== Lipids of the distal small intestine of uninfected C57BL/6J mice, positive-ion mode ==

Tissue from the distal end of the small intestine, the ileal region, was collected from uninfected C57BL/6J control mice in an experiment on Giardia intestinalis infection. Lipids were extracted with organic solvent and measured by reversed-phase LC-MS in positive-ion mode, which detects phosphatidylcholines, sphingomyelins, glycerolipids and acylcarnitines well.

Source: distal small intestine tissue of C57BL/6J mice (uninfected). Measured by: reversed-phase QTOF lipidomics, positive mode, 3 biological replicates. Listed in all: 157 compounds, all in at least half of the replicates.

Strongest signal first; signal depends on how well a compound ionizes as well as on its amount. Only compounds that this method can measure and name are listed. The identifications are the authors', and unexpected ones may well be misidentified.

PC 34:2; PC 36:4; PC 36:2; TG 52:3; TG 52:2; TG 54:4; PC 38:4; TG 54:3; PC 36:3; TG 50:2; PC 38:6; TG 52:4; TG 54:5.
TG 50:1; SM 34:1;O2; LPC 16:0; PC 36:1; PC 32:0; TG 52:1; TG 54:2; PE 38:4; TG 50:3; PC 40:6; LPC 18:0; TG 52:0; PC 38:3.
TG 54:6; PC 36:5; PC 38:5; TG 48:1; TG 48:0; PC 40:7; PC 35:2; TG 48:2; TG 54:1; PC 32:1; TG 56:8; SM 36:1;O2; TG 56:4.
TG 52:5; TG 56:3; PC 34:0; SM 42:2;O2; PE 36:1; TG 58:9; TG 56:5; PE 38:6; PC 34:3; DG 34:2; TG 56:6; TG 56:2; PC 40:5.
PC 40:8; SM 40:1;O2; LPC 18:1; TG 50:4; PE 34:2; TG 51:2; TG 58:8; TG 53:3; PE P-36:4 or PE O-36:5; PC 33:2; TG 54:7; PC 37:4; TG 53:2.
SM 42:1;O2; TG 58:10; SM 38:1;O2; PE O-40:6 or PE P-40:5; PC 40:4; SM 34:0; PC 33:1; PC 35:1; PC 38:2; LPC 18:2; DG 36:3; TG 51:3; TG 46:0.
TG 50:0; TG 58:2; TG 46:1; TG 56:1; PE P-38:4 or PE O-38:5; TG 48:3; TG 49:1; PE O-38:6; TG 58:3; TG 49:2; TG 56:7; PC 32:2; PC 37:2.
DG 40:6; PC 35:3; TG 51:1; PC 31:0; PC 38:7; LPC 22:6; SM 36:2;O2; DG 36:4; PC O-32:0; TG 53:4; TG 60:2; LPC 20:4; TG 53:1.
TG 55:3; TG 58:1; CAR 16:0; PC 37:3; DG 34:1; PC 35:4; TG 58:6; PC P-36:1 or PC O-36:2; SM 41:1;O2; PC P-38:3 or PC O-38:4; SM 33:1;O2; CAR 18:1; TG 51:4.
PC P-34:1 or PC O-34:2; TG 58:4; TG 52:6; CAR 18:2; PC O-34:0; TG 46:2: detected in 2 of 3; TG 49:0; PC 34:4; DG 40:7; SM 34:2;O2; PC 42:5; DG 36:1; PC O-40:6 or PC P-40:5.
Cer 42:1;O2; Cer 42:2;O2; DG 38:5; PC 37:6; CAR 18:0; DG 38:6; PC 42:6; PC 36:6; PC P-40:3 or PC O-40:4; PC 42:7; TG 53:5; LPC 20:0; Cer 40:1;O2.
TG 50:5; PE O-36:3; SM 39:1;O2; PC P-42:4 or PC O-42:5; PC P-42:3 or PC O-42:4; SM 32:1;O2; SM 36:0;O2; PC O-44:5 or PC P-44:4; SM 41:2;O2; LPC P-16:0 or LPC O-16:1; SM 40:0;O2; LPC O-16:0: detected in 2 of 3; PC 30:1.
TG 42:1: detected in 2 of 3.

PC 34:2 and PC 36:4 rank highest, but triglycerides such as TG 52:3, TG 52:2 and TG 54:4 make up many of the leading rows, consistent with dietary fat being absorbed and packaged in the intestine. Whole segments may include luminal contents.